## TRIM6-TRIM34, TRIM6-TRIM34 readthrough, Homo sapiens

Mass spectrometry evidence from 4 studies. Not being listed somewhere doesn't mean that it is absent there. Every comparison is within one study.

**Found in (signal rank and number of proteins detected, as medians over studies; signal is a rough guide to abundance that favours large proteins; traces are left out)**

  embryoid bodies  rank 5000 of 9500 (1 study)
  induced pluripotent stem cells  rank 5300 of 9600 (1 study)
  SEM cells  rank 5600 of 8100 (1 study)

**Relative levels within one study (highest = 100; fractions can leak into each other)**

  COG-LL-402h cells 100, MHH-CALL-3 cells 77, MN-60 cells 69, P30-OHKUBO cells 65, down to DND-41 cells 20

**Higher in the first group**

  replicative senescence vs proliferative cells, in human IMR90 lung fibroblasts: quantified only in Senescent (n=4)